## Canis lupus ACAT1 – Acetyl-CoA acetyltransferase 1

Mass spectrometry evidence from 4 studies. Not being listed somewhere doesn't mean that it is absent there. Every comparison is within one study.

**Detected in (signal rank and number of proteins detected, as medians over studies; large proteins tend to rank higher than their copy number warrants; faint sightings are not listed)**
* MDCK cells (Canis lupus familiaris with Influenza A virus) | #460 of 1300 (1 study)
* endothelial colony-forming cells | #1100 of 7200 (1 study)
* SI-6 cells (Canis lupus familiaris with Influenza A virus) | #580 of 1300 (1 study)
* mammary tumor | #1000 of 2000 (1 study)

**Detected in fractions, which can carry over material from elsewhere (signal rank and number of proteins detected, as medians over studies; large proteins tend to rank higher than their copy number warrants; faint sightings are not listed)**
* cecum, mucus | #220 of 2700 (1 study)
* distal colon, mucus | #270 of 3600 (1 study)
* proximal colon, mucus | #330 of 3200 (1 study)
* duodenum, mucus | #410 of 3300 (1 study)
* jejunum, mucus | #420 of 3500 (1 study)
* ileum, mucus | #470 of 3100 (1 study)